Macaca mulatta UCHL1 Ubiquitin carboxyl-terminal hydrolase [A0A1D5RBB0]

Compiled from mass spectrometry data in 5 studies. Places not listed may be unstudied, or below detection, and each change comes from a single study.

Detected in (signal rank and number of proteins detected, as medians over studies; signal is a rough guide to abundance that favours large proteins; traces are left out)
  frontal pole [rank 27 of 6000 (1 study)]
  hypothalamus [rank 31 of 6100 (1 study)]
  hippocampus [rank 31 of 5800 (1 study)]
  superior temporal gyrus [rank 37 of 6000 (1 study)]
  entorhinal cortex [rank 20 of 1300 (1 study)]
  supramarginal gyrus [rank 45 of 6200 (1 study)]
  pituitary gland [rank 51 of 7200 (1 study)]
  dorsolateral prefrontal cortex [rank 26 of 1100 (1 study)]
  primary visual cortex [rank 31 of 1200 (1 study)]
  adrenal gland [rank 130 of 7100 (1 study)]
  ovary [rank 270 of 4400 (1 study)]
  carotid artery [rank 510 of 4500 (1 study)]
  aortic arch [rank 630 of 4800 (1 study)]
  facial skin [rank 540 of 3400 (1 study)]
  cecum [rank 790 of 6500 (1 study)]
  ileocecum [rank 770 of 5300 (1 study)]
  skeletal muscle [rank 490 of 2000 (1 study)]
  uterus [rank 760 of 4800 (1 study)]
  duodenum [rank 940 of 5900 (1 study)]
  stomach [rank 1100 of 6600 (1 study)]
  fallopian tube [rank 1100 of 6400 (1 study)]
  seminal plasma [rank 600 of 1600 (1 study)]
  femoral artery [rank 1000 of 3500 (1 study)]
  thymus [rank 1400 of 6800 (1 study)]
  thyroid gland [rank 1200 of 5000 (1 study)]
  femoral vein [rank 1000 of 3300 (1 study)]
  spleen [rank 1600 of 6400 (1 study)]
  lung [rank 1600 of 6200 (1 study)]
  heart [rank 1200 of 3300 (1 study)]
  kidney [rank 1900 of 5900 (1 study)]
  skin of back [rank 1800 of 5300 (1 study)]
  pancreas [rank 1800 of 5300 (1 study)]

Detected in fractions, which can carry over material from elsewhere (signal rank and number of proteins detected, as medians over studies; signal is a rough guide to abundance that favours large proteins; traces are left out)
  prefrontal cortex, heat-stable fraction [rank 24 of 1200 (1 study)]
  lens nucleus, water-soluble fraction [rank 53 of 180 (1 study)]

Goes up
  lung of female rhesus macaques; elderly (23-27 years) vs juvenile (3 years): 1.9-fold (n=4)

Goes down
  lens nucleus of female rhesus macaques; water-insoluble vs water-soluble fraction, young: 2.7-fold (n=4)
  lens nucleus of female rhesus macaques; water-insoluble vs water-soluble fraction, old: 4.2-fold (n=4)